FH, Fumarate hydratase, mitochondrial, Bos taurus

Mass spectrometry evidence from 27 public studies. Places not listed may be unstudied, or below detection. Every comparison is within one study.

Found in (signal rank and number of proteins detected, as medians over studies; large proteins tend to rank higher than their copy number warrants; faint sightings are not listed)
4-6 cell embryo: no. 41 of 1600 (1 study)
8-12 cell embryo: no. 45 of 1600 (1 study)
embryo: no. 57 of 1700 (1 study)
kidney: no. 110 of 5200 (1 study)
blastocyst: no. 84 of 2200 (2 studies, 62 to 100)
sperm: no. 140 of 1700 (3 studies, 120 to 210)
submandibular gland: no. 270 of 3100 (1 study)
longissimus thoracis muscle: no. 130 of 600 (1 study)
MDBK cells (Bos taurus with Caprine alphaherpesvirus 1): no. 300 of 3100 (1 study)
MDBK cells: no. 320 of 3100 (1 study)
testis: no. 400 of 4400 (1 study)
myoblasts: no. 430 of 4800 (1 study)
rumen epithelium: no. 370 of 3000 (1 study)
oocytes: no. 190 of 700 (2 studies, 100 to 270)
skeletal muscle: no. 220 of 940 (1 study)
arcuate nucleus: no. 540 of 4300 (1 study)
cerebral cortex: no. 290 of 1200 (1 study)
anterior pituitary: no. 660 of 3800 (1 study)
granulosa cells: no. 710 of 4100 (1 study)
cumulus cells: no. 510 of 2100 (1 study)
corpus luteum: no. 660 of 1700 (1 study)
milk somatic cells: no. 670 of 1500 (1 study)
endometrial epithelial cells: no. 730 of 1700 (1 study)

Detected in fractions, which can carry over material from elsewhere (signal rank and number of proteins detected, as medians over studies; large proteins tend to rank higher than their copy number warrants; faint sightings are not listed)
heart, mitochondria: no. 94 of 3500 (1 study)
lens cortex, insoluble fraction: no. 300 of 1200 (1 study)
rod outer segments, membranes: no. 620 of 2900 (1 study)

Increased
corpus luteum of German Fleckvieh dairy cows | estrous cycle day 8-12 vs day 5-7 | 2.7-fold (n=8)
primary bovine myoblast lines derived from skeletal muscle and expanded in culture | conventional differentiation medium vs undifferentiated myoblasts in myoblast medium | 2.1-fold (n=2)